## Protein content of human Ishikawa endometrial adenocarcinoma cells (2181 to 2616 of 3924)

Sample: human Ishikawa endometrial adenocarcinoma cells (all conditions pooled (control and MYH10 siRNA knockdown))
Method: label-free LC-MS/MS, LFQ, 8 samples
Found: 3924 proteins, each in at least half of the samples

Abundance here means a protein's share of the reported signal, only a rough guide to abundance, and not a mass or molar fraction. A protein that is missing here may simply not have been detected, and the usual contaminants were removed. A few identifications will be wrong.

| Symbol | Amount (ppm) |
| --- | --- |
| PRRC2C | 45 |
| ATP2B1 | 45 |
| STAMBP | 45 |
| MYEF2 | 45 |
| TGFB1I1 | 45 |
| WDR26 | 45 |
| AFG2A | 45 |
| NCAPH | 45 |
| ETFDH | 45 |
| ARPC3 | 45 |
| EEF1E1 | 45 |
| LIG1 | 45 |
| USP15 | 44 |
| EGFR | 44 |
| GCDH | 44 |
| AGTRAP | 44 |
| GPAA1 | 44 |
| DUSP12 | 44 |
| RRAGA/RRAGB | 44 |
| AS3MT | 44 |
| CXADR | 44 |
| DARS2 | 44 |
| NAA16 | 44 |
| PPP4R3A | 44 |
| ADD1 | 44 |
| RTCA | 44 |
| LRBA | 44 |
| NUP37 | 44 |
| ITGB6 | 44 |
| ALG1 | 44 |
| LUC7L3 | 44 |
| CCNY | 44 |
| TMED1 | 44 |
| ABCF1 | 44 |
| CDK9 | 44 |
| PEF1 | 44 |
| POLR2E | 44 |
| NUP155 | 44 |
| RPAP3 | 44 |
| DCK | 43 |
| RHOT2 | 43 |
| SH3BGRL2 | 43 |
| NUBP1 | 43 |
| STEAP3 | 43 |
| UAP1L1 | 43 |
| PWP1 | 43 |
| NIT2 | 43 |
| GAMT | 43 |
| MTX1 | 43 |
| APPL1 | 43 |
| FMR1 | 43 |
| EMG1 | 43 |
| OVCA2 | 43 |
| RABGGTA | 43 |
| SLC25A12 | 43 |
| RFC3 | 43 |
| BAG5 | 43 |
| DYNC1LI2 | 43 |
| TRIP13 | 43 |
| RTRAF | 43 |
| HSPBP1 | 43 |
| NELFA | 43 |
| SNU13 | 43 |
| POLR2B | 43 |
| GRN | 43 |
| FGD4 | 43 |
| TBCD | 43 |
| SPTLC2 | 43 |
| OS9 | 43 |
| ARFGEF1 | 43 |
| RNASEH2A | 43 |
| FIP1L1 | 43 |
| MRPL1 | 42 |
| MRPS35 | 42 |
| BCS1L | 42 |
| CTCF | 42 |
| TWSG1 | 42 |
| WDR5 | 42 |
| EMC10 | 42 |
| KRAS | 42 |
| CLASP1 | 42 |
| SNX5 | 42 |
| CSNK2A2 | 42 |
| PDCD5 | 42 |
| MRPS34 | 42 |
| GAA | 42 |
| ARHGEF12 | 42 |
| ASH2L | 42 |
| EMC8 | 42 |
| PMPCB | 42 |
| NTMT1 | 42 |
| STX7 | 42 |
| TMX2 | 42 |
| VPS4A | 42 |
| ACADS | 42 |
| SRPK2 | 41 |
| NUP107 | 41 |
| DMAP1 | 41 |
| FN3KRP | 41 |
| ADAM10 | 41 |
| SIAE | 41 |
| TCOF1 | 41 |
| COMMD2 | 41 |
| NDUFB11 | 41 |
| RELA | 41 |
| FNTA | 41 |
| DNPH1 | 41 |
| GTF2F1 | 41 |
| PDHX | 41 |
| PRPSAP1 | 41 |
| RAB4A | 41 |
| COPG2 | 41 |
| APIP | 41 |
| NTPCR | 41 |
| SYNE2 | 41 |
| CRELD2 | 41 |
| DCTN4 | 41 |
| NHP2 | 40 |
| NFS1 | 40 |
| PRPF4 | 40 |
| NFU1 | 40 |
| MYO1D | 40 |
| ZC3H11A | 40 |
| NELFB | 40 |
| RNF2 | 40 |
| CELF1 | 40 |
| TNPO3 | 40 |
| EXOSC1 | 40 |
| TP53RK | 40 |
| ABCF3 | 40 |
| MFAP1 | 40 |
| MRPS17 | 40 |
| SUPT6H | 40 |
| HTATSF1 | 40 |
| NXF1 | 40 |
| PPP1R7 | 40 |
| FAM162A | 40 |
| MALT1 | 40 |
| CDK11B/CDK11A | 40 |
| CUL5 | 40 |
| MYO5C | 40 |
| NUP58 | 39 |
| GOPC | 39 |
| THEM6 | 39 |
| KPNA1 | 39 |
| RP2 | 39 |
| DIDO1 | 39 |
| PACSIN3 | 39 |
| SPAG7 | 39 |
| MEPCE | 39 |
| CD81 | 39 |
| POLDIP3 | 39 |
| ROCK2 | 39 |
| PRRC2A | 39 |
| UNC119B | 39 |
| KDM3B | 39 |
| TPPP3 | 39 |
| PWP2 | 39 |
| MTCH1 | 39 |
| FAM114A1 | 39 |
| BRIX1 | 39 |
| LRATD2 | 39 |
| OGA | 39 |
| ARFIP1 | 39 |
| ADD3 | 39 |
| LEO1 | 39 |
| CREB1/CREM | 39 |
| TNKS1BP1 | 39 |
| NUP85 | 39 |
| KCMF1 | 39 |
| EDF1 | 38 |
| SREK1 | 38 |
| ADNP | 38 |
| MAP2K3 | 38 |
| CD46 | 38 |
| SCYL1 | 38 |
| PUM1 | 38 |
| SCRIB | 38 |
| STX12 | 38 |
| HIGD1A | 38 |
| QDPR | 38 |
| SPRY4 | 38 |
| HSD17B12 | 38 |
| CUL4A | 38 |
| MRPS9 | 38 |
| TMEM126A | 38 |
| TJP1 | 38 |
| RHOG | 38 |
| CLIC6 | 38 |
| NUP35 | 38 |
| GALM | 38 |
| AP2S1 | 38 |
| FAHD2A/FAHD2B | 38 |
| CLUH | 38 |
| NUP43 | 38 |
| SPTBN2 | 38 |
| EIF2B4 | 38 |
| LAMTOR3 | 38 |
| TRMT10C | 38 |
| LAMB3 | 38 |
| RLIG1 | 38 |
| RBMS2 | 38 |
| MRPS31 | 38 |
| LNPEP | 38 |
| VKORC1L1 | 37 |
| PNN | 37 |
| SWAP70 | 37 |
| ALG2 | 37 |
| EGLN1 | 37 |
| KIFBP | 37 |
| TMEM97 | 37 |
| OXA1L | 37 |
| RDH13 | 37 |
| VPS52 | 37 |
| DYNLT3 | 37 |
| TSG101 | 37 |
| FADS1 | 37 |
| SRR | 37 |
| GOLPH3 | 37 |
| ANKLE2 | 37 |
| STRN4 | 37 |
| IRGQ | 37 |
| EIF2B3 | 37 |
| EEFSEC | 37 |
| MRPL37 | 37 |
| UBQLN2 | 37 |
| TCERG1 | 37 |
| PKN2 | 37 |
| OCLN | 37 |
| UTP14A | 37 |
| ANKFY1 | 37 |
| NUDT15 | 37 |
| GTF3C4 | 37 |
| CIAO1 | 37 |
| UCHL3 | 37 |
| AP2A2 | 37 |
| MRPL41 | 37 |
| YTHDF2 | 37 |
| MECP2 | 37 |
| MRPL24 | 37 |
| TRIOBP | 37 |
| NUP98 | 37 |
| ATP2C1 | 36 |
| MRPL3 | 36 |
| CDC73 | 36 |
| WDR11 | 36 |
| CDKN2A/CDKN2B | 36 |
| CLDN3 | 36 |
| TUBGCP2 | 36 |
| TRA2A | 36 |
| TIMM23/TIMM23B | 36 |
| RAB12 | 36 |
| ATP5MG | 36 |
| SRPK1 | 36 |
| NIPSNAP3A | 36 |
| RBM26 | 36 |
| RAB23 | 36 |
| BAZ1B | 36 |
| ACBD3 | 36 |
| HSD17B11 | 36 |
| MRPL16 | 36 |
| NT5E | 36 |
| HSPA13 | 36 |
| TOMM20 | 36 |
| KGD4 | 36 |
| OGT | 36 |
| PATJ | 36 |
| NELFCD | 36 |
| GNAQ | 36 |
| HOOK1 | 36 |
| ATP6AP2 | 36 |
| GIGYF2 | 36 |
| MAPKAPK3 | 36 |
| APOOL | 36 |
| PITHD1 | 36 |
| TJP2 | 36 |
| CWC27 | 36 |
| NUDCD1 | 36 |
| COPZ1 | 36 |
| EDC3 | 36 |
| TOE1 | 36 |
| MRPL9 | 36 |
| YY1 | 35 |
| EXOSC10 | 35 |
| NAA25 | 35 |
| MACROD1 | 35 |
| YIPF6 | 35 |
| ALAD | 35 |
| HDAC7 | 35 |
| MAP2K6 | 35 |
| MSI2 | 35 |
| TM7SF2 | 35 |
| AGPAT5 | 35 |
| RAP2B | 35 |
| TNS3 | 35 |
| ECE1 | 35 |
| ARFGAP2 | 35 |
| SIN3A | 35 |
| P3H3 | 35 |
| VANGL1 | 35 |
| RCOR1 | 35 |
| ENPP4 | 35 |
| SLC26A2 | 35 |
| LZTFL1 | 35 |
| WDR18 | 35 |
| ANAPC7 | 35 |
| WASH3P/WASH2P/WASHC1/… | 35 |
| CMSS1 | 35 |
| NAT10 | 35 |
| SMARCC1 | 35 |
| PPIL4 | 35 |
| DAP3 | 35 |
| NIP7 | 35 |
| NHSL3 | 35 |
| ICMT | 35 |
| ACP2 | 35 |
| FRG1 | 35 |
| TMEM87A | 35 |
| EXOSC2 | 35 |
| RUSF1 | 35 |
| DCP1A | 35 |
| SEC24D | 35 |
| LMAN2L | 35 |
| DRAP1 | 35 |
| NME3 | 35 |
| LACTB | 35 |
| PLBD2 | 34 |
| TTN | 34 |
| DDI2 | 34 |
| GCA | 34 |
| PPP1R9B | 34 |
| WDR36 | 34 |
| AP3S1 | 34 |
| CPD | 34 |
| SMARCA4 | 34 |
| RFC1 | 34 |
| ZFAND1 | 34 |
| ATPAF1 | 34 |
| FAM91A1 | 34 |
| EMC3 | 34 |
| ALG10/ALG10B | 34 |
| GOLGA2 | 34 |
| RPRD2 | 34 |
| PMVK | 34 |
| COA7 | 34 |
| SMARCB1 | 34 |
| FAF1 | 34 |
| SMARCE1 | 34 |
| OSGEP | 34 |
| ALKBH5 | 34 |
| ASF1B | 34 |
| GTF3C5 | 34 |
| DCAF7 | 34 |
| ENSA/ARPP19 | 34 |
| SPRYD4 | 34 |
| SPATS2L | 34 |
| NUDT9 | 34 |
| NUP153 | 34 |
| ESRP1 | 34 |
| UBE3A | 34 |
| CHLSN | 34 |
| LCLAT1 | 34 |
| GOSR1 | 34 |
| SPINT1 | 33 |
| CMAS | 33 |
| STRN | 33 |
| PLCG1 | 33 |
| VASP | 33 |
| RAD21 | 33 |
| FHL3 | 33 |
| PAXX | 33 |
| TERF2IP | 33 |
| STX4 | 33 |
| PPID | 33 |
| LGALSL | 33 |
| PES1 | 33 |
| PDIA5 | 33 |
| RFK | 33 |
| ITPK1 | 33 |
| CPPED1 | 33 |
| GPX4 | 33 |
| RRP12 | 33 |
| COX20 | 33 |
| EIF2D | 33 |
| RBX1 | 33 |
| LNPK | 33 |
| ASL | 33 |
| BCKDHA | 33 |
| NMD3 | 33 |
| ZMYM4 | 33 |
| GAPVD1 | 33 |
| VAMP7 | 33 |
| SARS2 | 33 |
| HS1BP3 | 33 |
| GPD1L | 33 |
| GEMIN5 | 33 |
| MOB4 | 33 |
| TRIM33 | 33 |
| EXOSC9 | 33 |
| ACOT9 | 33 |
| ARL6IP4 | 33 |
| TBC1D15 | 33 |
| MRPS11 | 33 |
| MGAT1 | 33 |
| STXBP3 | 32 |
| LAD1 | 32 |
| KIAA2013 | 32 |
| CWC15 | 32 |
| SLC4A2 | 32 |
| CHMP1A | 32 |
| MAP1LC3B/MAP1LC3B2/MAP1LC3A | 32 |
| MRPL22 | 32 |
| DPP7 | 32 |
| SCO1 | 32 |
| SLC35E1 | 32 |
| RPP40 | 32 |
| ATXN2 | 32 |
| INF2 | 32 |
| CSNK1D/CSNK1E | 32 |
| TMEM65 | 32 |
| SLC27A3 | 32 |
| DHX29 | 32 |
| MRPS25 | 32 |
| KLC2 | 32 |
| PARD6B | 32 |
| FAM83H | 32 |
| NDRG2 | 32 |
| TXNRD2 | 32 |
| RAB22A | 32 |
| TMEM245 | 32 |
| TSPAN6 | 32 |
| NMRAL1 | 32 |
| TBL3 | 32 |
| PSMG3 | 32 |
| SORBS2 | 32 |
| FHL1 | 32 |